Caenorhabditis elegans ugt-46 (Putative UDP-glucuronosyltransferase ugt-46)

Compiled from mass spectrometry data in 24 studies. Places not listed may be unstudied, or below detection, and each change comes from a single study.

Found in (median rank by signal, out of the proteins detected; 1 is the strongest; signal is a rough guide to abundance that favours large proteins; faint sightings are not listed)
• intestine  #480 of 2100 (1 study)
• young adult  #880 of 5200 (2 studies, 730 to 1000)
• whole body  #990 of 5100 (6 studies, 160 to 2200)
• L4 larva  #1200 of 6000 (1 study)
• whole animal  #1200 of 5000 (3 studies, 1100 to 2600)
• larva  #1100 of 3300 (1 study)
• whole organism  #1500 of 4100 (6 studies, 940 to 3400)
• adult worm  #1200 of 2100 (1 study)
• dauer larva  #1900 of 3100 (1 study)
• gravid adult  #2100 of 3400 (1 study)

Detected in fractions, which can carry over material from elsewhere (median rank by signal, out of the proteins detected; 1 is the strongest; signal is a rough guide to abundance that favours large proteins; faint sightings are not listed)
• L4 larva, mitochondria  #300 of 5900 (1 study)

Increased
• whole daf-2(e1370) mutant Caenorhabditis elegans larvae | L3 larvae (exiting dauer) vs dauer larvae | 5.5-fold (n=3)
• whole adult C. elegans worms | day 5 vs day 1 of adulthood, wild type | 2.4-fold (n=4)
• whole adult C. elegans worms | daf-2(e1370) vs wild type, both at day 15 of adulthood | 2.3-fold (n=4)

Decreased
• single whole adult Caenorhabditis elegans worms | adult day 10 vs adult day 1 | 2.2-fold (n=10)
• single whole adult Caenorhabditis elegans worms | adult day 10 vs adult day 5 | 2.3-fold (n=10)
• whole L1 larvae of Caenorhabditis elegans (wild type N2) | UV-B (60 mJ/cm2, 6 h) vs mock treatment | 2.4-fold (n=5)
• whole L1 larvae of Caenorhabditis elegans lin-52(n771) mutants | UV-B (60 mJ/cm2, 6 h) vs mock treatment | 2.5-fold (n=5)
• insoluble protein aggregates from Caenorhabditis elegans | day 6 vs day 0, wild type | 2.1-fold (n=3)
• soluble fraction of lysate from non-synchronized hsp-17 deletion Caenorhabditis elegans heated at 37 °C | added Hsp17 vs no added chaperone | 1.9-fold (n=4)
• soluble fraction of lysate from non-synchronized hsp-17 deletion Caenorhabditis elegans heated at 37 °C | added Sip1 vs no added chaperone | 2.5-fold (n=4)
• whole adult C. elegans worms | day 15 vs day 1 of adulthood, wild type | 2.1-fold (n=4)
• whole adult Caenorhabditis elegans worms fed E. coli HT115 | ncl-1 RNAi vs control RNAi at adult day 2 | 1.7-fold (n=5)
• whole adult Caenorhabditis elegans worms fed E. coli HT115 | ncl-1 RNAi vs control RNAi at adult day 12 | 1.7-fold (n=5)
• whole adult Caenorhabditis elegans worms fed E. coli HT115 | adult day 12 vs adult day 2, both control RNAi | 1.8-fold (n=5)
• whole 4-day-old adult Caenorhabditis elegans EG1285 unc-47p::GFP GABAergic reporter worms | 200 µg/mL silica nanoparticles vs water mock control | 2.6-fold (n=6)

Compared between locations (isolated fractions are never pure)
• Caenorhabditis elegans | gonad vs intestine, single-worm tissue | 180-fold lower (n=6)
• Caenorhabditis elegans | gonad vs intestine, tissue pooled from five worms | 360-fold lower (n=4)
• Caenorhabditis elegans | gonad vs intestine | 240-fold lower (n=3)